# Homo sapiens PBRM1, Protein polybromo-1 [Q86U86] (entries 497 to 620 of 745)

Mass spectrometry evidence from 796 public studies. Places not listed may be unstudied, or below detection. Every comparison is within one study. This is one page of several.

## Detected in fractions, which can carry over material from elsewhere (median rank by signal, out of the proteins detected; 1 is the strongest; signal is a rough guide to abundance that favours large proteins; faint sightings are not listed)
- U2OS cells, chromatin | #460 of 3600 (2 studies, 370 to 540)
- glioblastoma cells, mitochondria-associated membranes | #730 of 7500 (1 study)
- HEK293 cells, Sarkosyl-soluble fraction | #550 of 3300 (1 study)
- HCT116 cells, nucleus | #500 of 2700 (3 studies, 360 to 930)
- kidney organoids, cellular fraction | #640 of 4100 (1 study)
- naive pluripotent stem cells, chromatin | #860 of 5600 (1 study)
- MDS-L cells, nucleus | #600 of 2400 (1 study)
- HEK293F cells, nucleus | #910 of 5100 (1 study)
- BEL-1 cells, cell surface | #610 of 2300 (1 study)
- HEK293T cells, FUS droplets | #630 of 2400 (1 study)
- HEK293 cells, nucleoplasm | #840 of 4000 (1 study)
- RPMI 8226 cells, cell surface | #790 of 3400 (1 study)
- kidney organoids, extracellular matrix | #820 of 3500 (1 study)
- RS4;11 cells, cell surface | #730 of 2600 (1 study)
- SEM cells, cell surface | #700 of 2400 (1 study)
- AMO-1 cells, cell surface | #860 of 3300 (1 study)
- BEAS-2B cells, nucleus | #990 of 3600 (1 study)
- foreskin fibroblasts, nucleus | #1100 of 4500 (1 study)
- engineered vascular tissue, ECM-enriched extract (guanidine) | #1700 of 7800 (1 study)

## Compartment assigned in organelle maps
- nucleus | NCI-H1568 cells, NCI-H1975 cells, NCI-H2009 cells, NCI-H727 cells, liver, HEK293 cells, SGBS adipocytes, SGBS preadipocytes, iNeurons

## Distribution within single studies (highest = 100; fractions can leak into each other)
- CAL-51 cells 100, HCC1419 cells 86, T47D cells 85, MCF7 cells 81, down to HCC1143 cells 42
- embryoid bodies 100, induced pluripotent stem cells 70, foreskin fibroblasts 41
- induced pluripotent stem cells 100, HT-29 cells 88, RKO cells 50
- embryoid bodies 100, embryonic stem cells 80, foreskin fibroblasts 47
- RS4;11 cells cell surface 100, BEL-1 cells cell surface 99, SEM cells cell surface 97, TOM-1 cells cell surface 80, down to EBV B lymphoblastoid cells cell surface 36
- RS4;11 cells 100, THP-1 cells 92, HEL92.1.7 cells 86, NB4 cells 77, down to SKM-1 cells 35
- A375 cells 100, RPMI-7951 cells 80, SH-4 cells 57, G-361 cells 57, down to SK-MEL-3 cells 50
- induced pluripotent stem cells 100, iPSC-derived endothelial cells 15, HUVEC 8
- Jurkat cells 100, HEK293T cells 62, CAL-33 cells 40, SK-N-AS cells 39
- Huh7 cells 100, HuH-6 cells 96, PH5CH hepatocytes 90, HuH-1 cells 86, down to PLC/PRF/5 cells 8
- SW1990 cells 100, HPAC cells 82, AsPC-1 cells 61, MIA PaCa-2 cells 43, down to Panc 10.05 cells 10
- Jurkat cells 100, LNCaP cells 59, HEK293 cells 48, K562 cells 41, down to GAMG cells 14
- Huh7 cells 100, Huh-6 cells 96, PH5CH cells 89, HuH-1 cells 86, down to PLC/PRF/5 cells 8
- ES-2 cells 100, IGROV1 cells 99, OVSAHO cells 92, A2780 cells 91, down to JHOC-5 cells 38
- fractions of neural stem cells: nucleus 100, whole 18, cytosol 9
- fractions of HEK293T cells: microsomes 100, whole 65, REEP5-positive ER membrane vesicles 49

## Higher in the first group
- human 22Rv1 prostate cancer cells vs human RWPE-1 benign prostate epithelial cells; 22Rv1 prostate cancer cells vs benign RWPE-1 cells, both in MEM: 2.1x (n=3)
- human C3A hepatocellular carcinoma cells; 3D culture vs 2D culture: 1.8x (n=3)
- brain microvessels isolated from post-mortem human cortex; development group (neonates and infants) vs children and adults: 1.6x (n=10)
- human cerebral organoids derived from stem cells; day 25 vs day 0 of differentiation: 1.5x (n=4)
- embryoid bodies differentiated from human hi12 iPSCs vs human hi12 induced pluripotent stem cells; embryoid bodies vs iPSCs: 1.4x (n=3)
- crude chromatin fraction of human HEK293 cells; heat shock vs control: 2.1x (n=3)
- crude chromatin fraction of human HEK293 cells; heat shock followed by recovery vs control: 1.6x (n=3)
- human HEK293T cells; cPDS vs untreated: 1.5x (n=5)
- human HEK293T cells; MLN4924 vs DMSO in complete medium: 1.8x (n=4)
- human HEK293T cells; MG132 vs DMSO in cysteine-free medium: 1.8x (n=4)
- hepatic progenitor cells (day 9 of differentiation) derived from human embryonic stem cells; HNF4A DNA-binding domain deletion vs wild type, at day 9: 1.9x (n=4)
- immature hepatocytes (day 16 of differentiation) derived from human embryonic stem cells; HNF4A DNA-binding domain deletion vs wild type, at day 16: 2x (n=4)
- human induced pluripotent stem cells 201B7 vs human dermal fibroblasts HDF1388 in culture; iPSC 201B7 vs parental dermal fibroblasts: 2.9x (n=3)
- human KOLF2.1J iPSCs differentiated into neurons in culture; day 3 of neuronal differentiation vs undifferentiated iPSCs: 1.8x (n=5)
- human KOLF2.1J iPSCs differentiated into neurons in culture; day 7 of neuronal differentiation vs undifferentiated iPSCs: 1.6x (n=5)
- human KOLF2.1J iPSCs differentiated into neurons in culture; day 28 of neuronal differentiation vs undifferentiated iPSCs: 1.6x (n=5)
- human NGN3-inducible iPSC-derived neurons (NGN3m line) differentiated in culture; day 5 vs day 0 of doxycycline-induced NGN3 differentiation: 1.9x (n=3)
- human Ff-I01 iPSCs differentiated into hepatocyte-like cells in 2D culture; day 7 of differentiation vs day 0 iPSCs: 1.5x (n=3)
- human Ff-I01 iPSCs differentiated into hepatocyte-like cells in 2D culture; day 9 of differentiation vs day 0 iPSCs: 1.8x (n=3)
- human Ff-I01 iPSCs differentiated into hepatocyte-like cells in 2D culture; day 11 of differentiation vs day 0 iPSCs: 1.7x (n=3)
- human LNCaP prostate cancer cells vs human RWPE-1 benign prostate epithelial cells; LNCaP prostate cancer cells vs benign RWPE-1 cells, both in MEM: 1.6x (n=3)
- early-stage non-small cell lung cancer tumours; large cell neuroendocrine carcinoma vs adenocarcinoma: 1.7x (n=10)
- human MCF-7 breast cancer cells FACS-sorted from 3D spheroids; co-culture with neural progenitor cells vs spheroids alone: 1.3x (n=4)
- 3D neural stem cell spheroids derived from human SBAD2 iPSCs by neural induction vs human SBAD2 induced pluripotent stem cells; day 21 neural stem cells vs day 0 iPSCs: 1.8x (n=5)
- PMA-differentiated human THP-1 macrophages; MVA infection (12 h) vs mock-infected (12 h): 1.4x (n=2)
- PMA-differentiated human THP-1 macrophages; MVA infection with cytosine arabinoside (12 h) vs mock-infected (12 h): 1.5x (n=2)

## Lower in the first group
- human A375 melanoma cells; A922500 (DGAT1 inhibitor, 72 h) vs untreated: 2.1x (n=3)
- human BxPC-3 pancreatic ductal adenocarcinoma cells; RS-35d (20 µM, 24 h) vs DMSO vehicle: 5.6x (n=3)
- 10-week cortical organoids differentiated from human induced pluripotent stem cells vs human induced pluripotent stem cells (UCLiOO017-A-1 line); cortical organoids (IDMA medium) vs undifferentiated iPSCs: 3.3x (n=3)
- 10-week cortical organoids differentiated from human induced pluripotent stem cells vs human induced pluripotent stem cells (UCLiOO017-A-1 line); cortical organoids (BrainPhys medium) vs undifferentiated iPSCs: 9.5x (n=3)
- patient-derived GNS166 glioma stem cells cultured as adherent neural stem cell cultures; 5 µM FRB44 vs untreated: 2.1x (n=4)
- patient-derived GNS166 glioma stem cells cultured as adherent neural stem cell cultures; 5 µM FRB56 vs untreated: 2.3x (n=4)
- human HT-1080 cells; PSTK knockout vs wild type, both treated with BSO: 1.6x (n=5)
- proliferative early-passage human IMR90 lung fibroblasts; Inflachromene (5 days) vs untreated: 2.1x (n=3)
- proliferative early-passage human IMR90 lung fibroblasts; serum starvation (0.01% FBS, 1 day) vs complete medium: 1.6x (n=3)
- H9 human embryonic stem cells differentiating into induced neurons by NGN2 induction; day 1 vs day 0 of neuronal differentiation: 1.3x (n=2)
- H9 human embryonic stem cells differentiating into induced neurons by NGN2 induction; day 2 vs day 0 of neuronal differentiation: 1.6x (n=2)
- H9 human embryonic stem cells differentiating into induced neurons by NGN2 induction; day 4 vs day 0 of neuronal differentiation: 1.5x (n=2)
- H9 human embryonic stem cells differentiating into induced neurons by NGN2 induction; day 6 vs day 0 of neuronal differentiation: 1.3x (n=2); this study has 2 more such comparisons
- human iPSC-derived cardiomyocytes; day 60 vs day 5 of maturation, wild type: 3x (n=3)
- human iPSC-derived cardiomyocytes; day 60 vs day 5 of maturation, cTnC D65A mutant: 3x (n=3)
- human iPSC-derived endothelial cells vs human induced pluripotent stem cells; iPSC-derived endothelial cells (day 21) vs undifferentiated iPSCs: 6.2x (n=3)
- human Ff-I01 iPSCs differentiated into hepatocyte-like cells in 2D culture; day 21 of differentiation vs day 0 iPSCs: 1.7x (n=3)
- NP-40-soluble proteins of human K562 cells; heat shock (0 h recovery) vs mock shock: 1.7x (n=3)
- NP-40-soluble proteins of human K562 cells; heat shock (1 h recovery) vs mock shock: 1.4x (n=3)
- NP-40-soluble proteins of human K562 cells; heat shock (2 h recovery) vs mock shock: 1.6x (n=3)
- immortalized human KM155C25 skeletal muscle satellite cells; differentiation day 4 (96 h) vs proliferating myoblasts (day -1): 1.3x (n=3)
- human MCF-7 breast cancer cells; FGF2 (24 h) vs control: 1.5x (n=3)
- human MCF7 breast cancer cells; STARD7 shRNA knockdown vs control shRNA: 1.9x (n=3)
- human MDA-MB-231 breast cancer cells; palbociclib (7 days) vs DMSO, in serum-containing medium: 1.9x (n=2)
- human MDA-MB-231 breast cancer cells; palbociclib (7 days) vs DMSO, serum-free medium for the last 24 h: 1.9x (n=3)
- primary human myotubes differentiated in culture from skeletal muscle myoblasts in serum-free medium; IGF1 supplementation vs none, day 9 of differentiation: 3.7x (n=4)
- human OV231 ovarian cancer cells; wheldone (1 µM, 24 h) vs DMSO: 1.7x (n=3)
- human OVCAR3 ovarian cancer cells; wheldone (1 µM, 24 h) vs DMSO: 1.6x (n=3)
- pancreatic cells differentiated in vitro from human embryonic stem cell line HUES8; day 59 duct-like organoids vs day 13 pancreatic progenitors: 1.6x (n=3)
- human ReNcell neural stem cells differentiated into neurons; day 8 vs day 0 of neuronal induction, 2D culture: 1.3x (n=2)
- human ReNcell neural stem cells differentiated into neurons; day 18 vs day 0 of neuronal induction, 2D culture: 1.6x (n=2)
- human RPE1 cells arrested in G1 with palbociclib; palbociclib 6 days vs 2 days: 1.5x (n=3)
- human RPE1 cells arrested in G1 with palbociclib; palbociclib alone (enlarged) vs palbociclib plus Torin1 for 6 days: 1.7x (n=3)
- human RPE1 cells arrested in G1 with palbociclib; enlarged cells vs contact-inhibited cells, both in palbociclib for 6 days: 1.6x (n=3)
- human SH-SY5Y neuroblastoma cells; differentiation for 10 days vs undifferentiated, wild type: 1.7x (n=3)
- human SUM159 breast cancer cells; MZ1-resistant vs parental: 1.6x (n=4)
- PMA-differentiated human THP-1 macrophages vs human THP-1 cells; PMA-differentiated M0 macrophages vs undifferentiated THP-1 monocytes: 1.9x (n=3)
- human WERI-RB1 retinoblastoma cells; etoposide-resistant WERI-ETOR vs parental WERI-RB1: 1.5x (n=5)
- human WI-38 fibroblast cells; aging vs control: 2.8x

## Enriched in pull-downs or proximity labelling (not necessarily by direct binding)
- streptavidin pull-downs of biotinylated proteins from human ARPE-19 cells stably expressing BirA* fusions; TMEM98-BirA* pull-down vs BirA* alone: 2.4x (n=3)
- BirA fusion streptavidin pull-downs from human CTV-1 cells; PU.1-BirA vs NLS-BirA: 5.6x (n=3)
- BirA fusion streptavidin pull-downs from human CTV-1 cells; PU.1 ΔQ-BirA vs NLS-BirA: 3x (n=3)
- streptavidin pull-downs of BN2-labeled proteins from human cells with doxycycline-inducible APEX2-ILK; APEX2-ILK induced vs not induced: 2.9x (n=3)
- streptavidin pull-downs of biotinylated proteins from fixed human cultured cells; XIST RNA FISH+ labeling vs control: 2.1x (n=3)
- engineered vascular tissues (fibrin-based 3D hydrogels) from primary human aortic smooth muscle cells, deglycosylated; guanidine-extracted ECM-enriched fraction vs tissue lysis buffer soluble fraction: 7.2x (n=7)
- anti-GFP pull-downs from human Flp-In cells expressing GFP, induced with doxycycline; HMGN5-GFP pull-down vs GFP alone: 2.3x (n=3)
- BioID streptavidin pull-downs of BirA*-GR from human Flp-In T-REx 293 cells vs streptavidin pull-downs of BirA* control from human Flp-In T-REx 293 cells; BirA*-GR pull-down vs BirA* alone, both with dexamethasone: 5.4x (n=2)
- tagged-bait pull-downs from human Flp-In T-REx 293 cells; ADAR1 p110 wild-type bait vs GFP control bait, no interferon: quantified only in p110 WT untreated (n=3)
- tagged-bait pull-downs from human Flp-In T-REx 293 cells; ADAR1 p150 wild-type bait vs GFP control bait, no interferon: quantified only in p150 WT untreated (n=2)
- tagged-bait pull-downs from human Flp-In T-REx 293 cells; ADAR1 p110 wild-type bait vs GFP control bait, interferon treated: quantified only in p110 WT IFN (n=3)
- tagged-bait pull-downs from human Flp-In T-REx 293 cells; ADAR1 p150 wild-type bait vs GFP control bait, interferon treated: quantified only in p150 WT IFN (n=3)
- anti-HA pull-downs from formaldehyde-crosslinked human HAP1 cells; SRBD1-HA pull-down vs parental cells without HA tag: 11x (n=4)
- pull-downs from human HBL-1 DLBCL cells; anti-BCL7A pull-down vs IgG pull-down, cells with wild-type BCL7A: 650x (n=2)
- anti-GFP pull-downs from human HEK293 cells expressing ZCCHC4-GFP vs anti-GFP pull-downs from human HEK293 cells expressing GFP; ZCCHC4-GFP pull-down vs GFP alone: quantified only in ZCCHC4-GFP (n=6)
- APEX proximity-labelling streptavidin pull-downs from human HEK293 cells expressing mu-opioid receptor; EYA4-APEX vs cytosolic APEX: 8.1x (n=3)
- streptavidin pull-downs of biotinylated proteins from human HEK293 Flp-In T-REx cells expressing FLAG-TurboID constructs; full-length RNPS1-TurboID vs NLS-TurboID control: 2.5x (n=4)
- streptavidin pull-downs of biotinylated proteins from human HEK293 Flp-In T-REx cells expressing Myc-UltraID constructs; full-length RNPS1-UltraID vs NLS-UltraID control: 7.3x (n=4)
- anti-FLAG pull-downs from human HEK293 cells stably expressing FLAG-HA-tagged proteins; KAT6A wild-type pull-down vs GFP alone: 2.1x (n=2)
- anti-FLAG pull-downs from human HEK293 cells stably expressing FLAG-HA-tagged proteins; KAT6A WH1 KQ-AA mutant pull-down vs GFP alone: 2.2x (n=3)
- anti-FLAG pull-downs from human HEK293T cells; FLAG-Nup50 (aa 1-120) pull-down vs empty vector: quantified only in FLAG-Nup50 1-120 (n=3)
- anti-GFP chromatin pull-downs from human HEK293T cells with doxycycline-induced GFP-tagged protein; ZBTB11-GFP pull-down vs GFP alone: quantified only in ZBTB11-GFP (n=2)
- anti-GFP chromatin pull-downs from human HEK293T cells with doxycycline-induced GFP-tagged protein; ZBTB7A-GFP pull-down vs GFP alone: quantified only in ZBTB7A-GFP (n=2)